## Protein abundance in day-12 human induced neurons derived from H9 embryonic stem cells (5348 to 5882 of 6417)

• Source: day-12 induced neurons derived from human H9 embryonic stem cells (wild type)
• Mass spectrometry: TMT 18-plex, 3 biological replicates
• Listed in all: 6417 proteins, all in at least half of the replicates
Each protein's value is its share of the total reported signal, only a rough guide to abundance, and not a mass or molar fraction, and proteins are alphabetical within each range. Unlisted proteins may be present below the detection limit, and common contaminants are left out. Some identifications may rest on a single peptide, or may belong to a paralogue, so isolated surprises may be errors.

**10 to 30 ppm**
• AARS2 [Q5JTZ9]
• ABCB6 [Q9NP58]
• ACHE [P22303]
• ACTN3 [Q08043]
• ADAM9 [Q13443]
• ADARB1 [P78563]
• ADGRA3 [Q8IWK6]
• AKT3 [Q9Y243]
• AKTIP [Q9H8T0]
• ALKBH1 [Q13686]
• AMFR [Q9UKV5]
• AMMECR1 [Q9Y4X0]
• ANAPC2 [Q9UJX6]
• ANKH [Q9HCJ1]
• ANKIB1 [Q9P2G1]
• ANO8 [Q9HCE9]
• AP1S1 [P61966]
• APBB2 [Q92870]
• ARFGEF3 [Q5TH69]
• ARG2 [P78540]
• ARHGAP33 [O14559]
• ARHGEF25 [Q86VW2]
• ARIH2 [O95376]
• ARK2N [Q96B23]
• ASCC2 [Q9H1I8]
• ASDURF [L0R819]
• ASPSCR1 [Q9BZE9]
• ASRGL1 [Q7L266]
• ASTN1 [O14525]
• ASTN2 [O75129]
• ATP2C1 [P98194]
• ATP8B2 [P98198]
• AVEN [Q9NQS1]
• BBS1 [Q8NFJ9]
• BBS7 [Q8IWZ6]
• BBS9 [Q3SYG4]
• BCLAF3 [A2AJT9]
• BICRA [Q9NZM4]
• BLOC1S5 [Q8TDH9]
• BLTP2 [Q14667]
• BOLA1 [Q9Y3E2]
• BORCS6 [Q96GS4]
• BRCC3 [P46736]
• BTBD9 [Q96Q07]
• C19orf47 [Q8N9M1]
• C1orf52 [Q8N6N3]
• C20orf112 [Q5W149]
• C2CD4C [Q8TF44]
• CALB1 [P05937]
• CARHSP1 [Q9Y2V2]
• CCDC120 [Q96HB5]
• CCDC186 [Q7Z3E2]
• CCNB2 [O95067]
• CCNT2 [O60583]
• CCS [O14618]
• CD46 [P15529]
• CDH15 [P55291]
• CDH22 [Q9UJ99]
• CDKAL1 [Q5VV42]
• CELF4 [Q9BZC1]
• CEP164 [Q9UPV0]
• CEP68 [Q76N32]
• CHEK1 [O14757]
• CHKB [Q9Y259]
• CHMP3 [Q9Y3E7]
• CHMP6 [Q96FZ7]
• CHTF18 [Q8WVB6]
• CINP [Q9BW66]
• CLK2 [P49760]
• CLSPN [Q9HAW4]
• CLSTN2 [Q9H4D0]
• CLU [P10909]
• CLYBL [Q8N0X4]
• CMC2 [Q9NRP2]
• CMIP [Q8IY22]
• CNTN4 [Q8IWV2]
• CNTROB [Q8N137]
• COA1 [Q9GZY4]
• COL5A1 [P20908]
• COL9A1 [P20849]
• COX11 [Q9Y6N1]
• COX6A1 [P12074]
• CPEB3 [Q8NE35]
• CPNE8 [Q86YQ8]
• CRCP [O75575]
• CRYL1 [Q9Y2S2]
• CSMD1 [Q96PZ7]
• CSRP2 [Q16527]
• CUL7 [Q14999]
• CUL9 [Q8IWT3]
• CUSTOS [Q96C57]
• DAXX [Q9UER7]
• DCAF11 [Q8TEB1]
• DCAF8 [Q5TAQ9]
• DDHD1 [Q8NEL9]
• DDX55 [Q8NHQ9]
• DENND4B [O75064]
• DENR [O43583]
• DERL2 [Q9GZP9]
• DHRS7B [Q6IAN0]
• DISP2 [A7MBM2]
• DLGAP5 [Q15398]
• DMXL1 [Q9Y485]
• DNAJC17 [Q9NVM6]
• DNMT3B [Q9UBC3]
• DOCK9 [Q9BZ29]
• DPF1 [Q92782]
• DPH1 [Q9BZG8]
• DRAP1 [Q14919]
• DSN1 [Q9H410]
• DTWD1 [Q8N5C7]
• DUS3L [Q96G46]
• DVL3 [Q92997]
• DYM [Q7RTS9]
• E2F5 [Q15329]
• EAF1 [Q96JC9]
• EFNA5 [P52803]
• EIF2B5 [Q13144]
• EIF2D [P41214]
• ENDOG [Q14249]
• EPC2 [Q52LR7]
• EPHA3 [P29320]
• EPHA4 [P54764]
• EXOSC1 [Q9Y3B2]
• EYA3 [Q99504]
• FADD [Q13158]
• FAM111B [Q6SJ93]
• FAM118B [Q9BPY3]
• FAM222B [Q8WU58]
• FANCA [O15360]
• FANCE [Q9HB96]
• FAT4 [Q6V0I7]
• FBLN2 [P98095]
• FBXO4 [Q9UKT5]
• FBXO42 [Q6P3S6]
• FBXO45 [P0C2W1]
• FBXW11 [Q9UKB1]
• FBXW5 [Q969U6]
• FDX1 [P10109]
• FECH [P22830]
• FEM1B [Q9UK73]
• FGD6 [Q6ZV73]
• FGFR1OP2 [Q9NVK5]
• FHIP2B [Q86V87]
• FN1 [P02751]
• GCA [P28676]
• GCC1 [Q96CN9]
• GDAP2 [Q9NXN4]
• GDE1 [Q9NZC3]
• GEMIN6 [Q8WXD5]
• GLA [P06280]
• GLCCI1 [Q86VQ1]
• GLIPR2 [Q9H4G4]
• GLUL [P15104]
• GMPR2 [H0YNJ6]
• GNG3 [P63215]
• GPATCH4 [Q5T3I0]
• GPR107 [Q5VW38]
• GPR155 [Q7Z3F1]
• GPRASP2 [Q96D09]
• GSDME [O60443]
• GSTCD [Q8NEC7]
• GTF2H1 [P32780]
• GTF2H3 [Q13889]
• GTF3C6 [Q969F1]
• HCN4 [Q9Y3Q4]
• HDAC3 [O15379]
• HDAC5 [Q9UQL6]
• HDAC8 [Q9BY41]
• HDHD5 [Q9BXW7]
• HEATR5A [Q86XA9]
• HSPA1L [P34931]
• HSPBP1 [Q9NZL4]
• IDH3G [P51553]
• IDS [P22304]
• IFT122 [Q9HBG6]
• IFT172 [Q9UG01]
• IGSF8 [Q969P0]
• ILRUN [Q9H6K1]
• ING3 [Q9NXR8]
• INO80E [Q8NBZ0]
• INTS11 [Q5TA45]
• INTS7 [Q9NVH2]
• IRAK4 [Q9NWZ3]
• IRF3 [Q14653]
• JRKL [Q9Y4A0]
• KANK1 [Q14678]
• KANSL1 [Q7Z3B3]
• KAT5 [Q92993]
• KAT6A [Q92794]
• KAT6B [Q8WYB5]
• KBTBD6 [Q86V97]
• KCTD8 [Q6ZWB6]
• KDM2B [Q8NHM5]
• KDM4C [Q9H3R0]
• KDM6A [O15550]
• KDM7A [Q6ZMT4]
• KIAA0930 [Q6ICG6]
• KIF16B [Q96L93]
• KIF20B [Q96Q89]
• KLHL24 [Q6TFL4]
• KLHL26 [Q53HC5]
• KLHL9 [Q9P2J3]
• KTI12 [Q96EK9]
• L2HGDH [Q9H9P8]
• LARP1B [Q659C4]
• LATS1 [O95835]
• LGALSL [Q3ZCW2]
• LHX4 [Q969G2]
• LIMD1 [Q9UGP4]
• LIN9 [Q5TKA1]
• LRP12 [Q9Y561]
• LRP6 [O75581]
• LRRC4B [Q9NT99]
• MACROD1 [Q9BQ69]
• MACROD2 [A1Z1Q3]
• MAP3K3 [Q99759]
• MAP3K7 [O43318]
• MAP7D3 [Q8IWC1]
• MAPK7 [Q13164]
• MAPKAP1 [Q9BPZ7]
• MDGA1 [Q8NFP4]
• MED20 [Q9H944]
• MED22 [Q15528]
• MED28 [Q9H204]
• MED7 [O43513]
• MEF2A [Q02078]
• METTL9 [Q9H1A3]
• MFHAS1 [Q9Y4C4]
• MGAT1 [P26572]
• MGMT [P16455]
• MIB2 [Q96AX9]
• MID1 [O15344]
• MIEF1 [Q9NQG6]
• MIOS [Q9NXC5]
• MLF2 [Q15773]
• MMP15 [P51511]
• MMTAG2 [Q9BU76]
• MND1 [Q9BWT6]
• MOCS3 [O95396]
• MON1B [Q7L1V2]
• MORF4L2 [Q15014]
• MPP1 [Q00013]
• MRNIP [Q6NTE8]
• MROH1 [Q8NDA8]
• MRPL14 [Q6P1L8]
• MRPL18 [Q9H0U6]
• MRPL23 [Q16540]
• MRPL50 [Q8N5N7]
• MRPS17 [Q9Y2R5]
• MRPS21 [P82921]
• MTF2 [Q9Y483]
• MYO10 [Q9HD67]
• MYSM1 [Q5VVJ2]
• MYT1 [Q01538]
• N4BP2 [Q86UW6]
• N4BP2L2 [Q92802]
• NAA40 [Q86UY6]
• NADSYN1 [Q6IA69]
• NCKIPSD [Q9NZQ3]
• NCOR2 [Q9Y618]
• NDN [Q99608]
• NDUFB4 [O95168]
• NDUFB9 [Q9Y6M9]
• NECTIN3 [Q9NQS3]
• NELL2 [Q99435]
• NFATC2IP [Q8NCF5]
• NFX1 [Q12986]
• NFXL1 [Q6ZNB6]
• NHLH2 [Q02577]
• NHS [Q6T4R5]
• NHSL3 [Q9P206]
• NKTR [P30414]
• NLRP2 [Q9NX02]
• NME6 [O75414]
• NOP10 [Q9NPE3]
• NPR1 [P16066]
• NPTX2 [P47972]
• NR2C2 [P49116]
• NRGN [Q92686]
• NRIP1 [P48552]
• NTRK1 [P04629]
• NUMB [P49757]
• NUSAP1 [Q9BXS6]
• OARD1 [Q9Y530]
• OBI1 [Q5W0B1]
• OCC1 [Q8TAD7]
• OGFOD3 [Q6PK18]
• ONECUT1 [Q9UBC0]
• ORMDL2 [Q53FV1]
• ORMDL3 [Q8N138]
• OTUD7A [Q8TE49]
• PABPC5 [Q96DU9]
• PAIP1 [Q9H074]
• PALM3 [A6NDB9]
• PAPOLG [Q9BWT3]
• PARD6B [Q9BYG5]
• PARS2 [Q7L3T8]
• PBX2 [P40425]
• PCDH19 [Q8TAB3]
• PCGF3 [Q3KNV8]
• PCSK1N [Q9UHG2]
• PDE1C [Q14123]
• PDE4D [Q08499]
• PDZD2 [O15018]
• PGBD5 [Q8N414]
• PHACTR2 [O75167]
• PHC1 [P78364]
• PHF8 [Q9UPP1]
• PHKG2 [P15735]
• PHYH [O14832]
• PIGU [Q9H490]
• PIK3CD [O00329]
• PIK3R1 [P27986]
• PIP4K2A [P48426]
• PITHD1 [Q9GZP4]
• PITPNM2 [Q9BZ72]
• PJA2 [O43164]
• PKD2 [Q13563]
• PLA2G15 [Q8NCC3]
• PLEKHA1 [Q9HB21]
• PLPP6 [Q8IY26]
• PML [P29590]
• PNO1 [Q9NRX1]
• PODXL [O00592]
• POLD2 [P49005]
• POLR3D [P05423]
• POLR3F [Q9H1D9]
• POM121C [A8CG34]
• POU2F2 [P09086]
• PPFIBP1 [Q86W92]
• PPIL2 [Q13356]
• PPM1H [Q9ULR3]
• PPM1L [Q5SGD2]
• PPP1R14A [Q96A00]
• PPP1R3F [Q6ZSY5]
• PRKAB2 [O43741]
• PRKCD [Q05655]
• PRKCE [Q02156]
• PRKX [P51817]
• PRR14L [Q5THK1]
• PSTPIP2 [Q9H939]
• PTDSS1 [P48651]
• PTPRD [P23468]
• PTPRN2 [Q92932]
• PTPRU [Q92729]
• PTRH1 [Q86Y79]
• PUS7L [Q9H0K6]
• PYGO2 [Q9BRQ0]
• Q6ZSR9 Uncharacterized protein FLJ45252
• R3HDM1 [Q15032]
• RAB11A [P62491]
• RAD18 [Q9NS91]
• RAPGEF5 [Q92565]
• RASSF2 [P50749]
• RBKS [Q9H477]
• RBM20 [Q5T481]
• RBM4B [Q9BQ04]
• RBMXL1 [Q96E39]
• RCAN1 [P53805]
• RFX7 [Q2KHR2]
• RHPN2 [Q8IUC4]
• RIC8B [Q9NVN3]
• RICTOR [Q6R327]
• RIPK2 [O43353]
• RLF [Q13129]
• RMND5A [Q9H871]
• RNF213 [Q63HN8]
• RNFT2 [Q96EX2]
• RP2 [O75695]
• RPF2 [Q9H7B2]
• RPL36 [Q9Y3U8]
• RPP25 [Q9BUL9]
• RPP25L [Q8N5L8]
• RPS28 [P62857]
• RPTOR [Q8N122]
• RSRC2 [Q7L4I2]
• RTL8C [A6ZKI3]
• RTN4RL2 [Q86UN3]
• RWDD4 [Q6NW29]
• RXRB [P28702]
• SAP30 [O75446]
• SBF2 [Q86WG5]
• SCAI [Q8N9R8]
• SCAMP2 [O15127]
• SELENOM [Q8WWX9]
• SELENOS [Q9BQE4]
• SERPINB6 [P35237]
• SESN2 [P58004]
• SEZ6L [Q9BYH1]
• SFXN4 [Q6P4A7]
• SGO1 [Q5FBB7]
• SGSH [P51688]
• SH3BGRL2 [Q9UJC5]
• SHARPIN [Q9H0F6]
• SHC2 [P98077]
• SHISA2 [Q6UWI4]
• SHROOM2 [Q13796]
• SIDT2 [Q8NBJ9]
• SIKE1 [Q9BRV8]
• SIRT3 [Q9NTG7]
• SKA2 [Q8WVK7]
• SLC25A15 [Q9Y619]
• SLC25A20 [O43772]
• SLC25A21 [Q9BQT8]
• SLC25A25 [Q6KCM7]
• SLC25A29 [Q8N8R3]
• SLC25A32 [Q9H2D1]
• SLC35B3 [Q9H1N7]
• SLC39A7 [Q92504]
• SLC6A15 [Q9H2J7]
• SLC7A5 [Q01650]
• SLC9A6 [Q92581]
• SLFN5 [Q08AF3]
• SMAD5 [Q99717]
• SMYD4 [Q8IYR2]
• SNAPC3 [Q92966]
• SNCB [Q16143]
• SNX11 [Q9Y5W9]
• SNX16 [P57768]
• SNX19 [Q92543]
• SNX25 [Q9H3E2]
• SOS2 [Q07890]
• SP2 [Q02086]
• SPA17 [Q15506]
• SPIN2B [Q9BPZ2]
• SPIN4 [Q56A73]
• SPOUT1 [Q5T280]
• SREBF2 [Q12772]
• SRR [Q9GZT4]
• SSR3 [Q9UNL2]
• STARD7 [Q9NQZ5]
• STIM2 [Q9P246]
• STK11IP [Q8N1F8]
• STK26 [Q9P289]
• STOX2 [Q9P2F5]
• STRIP2 [Q9ULQ0]
• STX16 [O14662]
• STX4 [Q12846]
• STX6 [O43752]
• SURF1 [Q15526]
• SUSD2 [Q9UGT4]
• TAB2 [Q9NYJ8]
• TAF12 [Q16514]
• TAF8 [Q7Z7C8]
• TAOK3 [Q9H2K8]
• TBC1D2 [Q9BYX2]
• TBC1D22A [Q8WUA7]
• TBC1D9 [Q6ZT07]
• TBX18 [O95935]
• TCEA2 [Q15560]
• TCEAL1 [Q15170]
• TCEAL4 [Q96EI5]
• TCEAL7 [Q9BRU2]
• TEFM [Q96QE5]
• TENT4B [Q8NDF8]
• TET2 [Q6N021]
• THAP12 [O43422]
• THAP4 [Q8WY91]
• TIMM13 [Q9Y5L4]
• TIMM23B [Q5SRD1]
• TINAGL1 [Q9GZM7]
• TLK2 [Q86UE8]
• TM7SF2 [O76062]
• TMCO3 [Q6UWJ1]
• TMED5 [Q9Y3A6]
• TMEFF1 [Q8IYR6]
• TMEM126A [Q9H061]
• TMEM181 [Q9P2C4]
• TMEM200A [Q86VY9]
• TMEM222 [Q9H0R3]
• TMEM9B [Q9NQ34]
• TMX2 [Q9Y320]
• TNFRSF10B [O14763]
• TNRC6A [Q8NDV7]
• TOR3A [Q9H497]
• TPMT [P51580]
• TRAF6 [Q9Y4K3]
• TRAPPC12 [Q8WVT3]
• TRIP6 [Q15654]
• TRMT61B [Q9BVS5]
• TRPC4AP [Q8TEL6]
• TRPM7 [Q96QT4]
• TSC22D2 [O75157]
• TSKU [Q8WUA8]
• TSTD2 [Q5T7W7]
• TTC21B [Q7Z4L5]
• TTC4 [O95801]
• TTI2 [Q6NXR4]
• U2AF1 [Q01081]
• UACA [Q9BZF9]
• UBE2A [P49459]
• UBE2S [Q16763]
• UBE2T [Q9NPD8]
• UBE3B [Q7Z3V4]
• UBL3 [O95164]
• UBL5 [Q9BZL1]
• UBL7 [Q96S82]
• UBTD2 [Q8WUN7]
• ULBP3 [Q9BZM4]
• ULK3 [Q6PHR2]
• UQCC6 [Q69YU5]
• USE1 [Q9NZ43]
• USP20 [Q9Y2K6]
• USP25 [Q9UHP3]
• USP34 [Q70CQ2]
• USP6NL [Q92738]
• VEZF1 [Q14119]
• VPS13B [Q7Z7G8]
• VPS28 [Q9UK41]
• WASH2P [Q6VEQ5]
• WDR35 [Q9P2L0]
• WDR4 [P57081]
• WDR82 [Q6UXN9]
• WDR89 [Q96FK6]
• WNK2 [Q9Y3S1]
• YEATS2 [Q9ULM3]
• YOD1 [Q5VVQ6]
• YTHDC2 [Q9H6S0]
• ZBTB16 [Q05516]
• ZBTB39 [O15060]
• ZBTB9 [Q96C00]
• ZC3H10 [Q96K80]
• ZC3H12C [Q9C0D7]
• ZC3HAV1 [Q7Z2W4]
• ZDHHC18 [Q9NUE0]
• ZFP37 [Q9Y6Q3]
• ZGPAT [Q8N5A5]
• ZMIZ1 [Q9ULJ6]
• ZNF174 [Q15697]
• ZNF397 [Q8NF99]
• ZNF653 [Q96CK0]
• ZNF691 [Q5VV52]
• ZNF8 [P17098]
• ZNF92 [Q03936]